== Bos taurus SFRS4 protein (SRSF4) ==

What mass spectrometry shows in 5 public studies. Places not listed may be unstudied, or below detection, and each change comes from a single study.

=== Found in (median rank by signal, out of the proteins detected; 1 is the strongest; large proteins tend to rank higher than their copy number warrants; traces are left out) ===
- endometrial epithelial cells — no. 870 of 1700 (1 study)
- blastocyst — no. 1200 of 2300 (1 study)
- kidney — no. 2000 of 5200 (1 study)
- arcuate nucleus — no. 2500 of 4300 (1 study)

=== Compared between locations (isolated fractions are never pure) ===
- endometrium vs oviduct — Bos taurus decellularized extracellular matrix — 2.1-fold higher (n=10)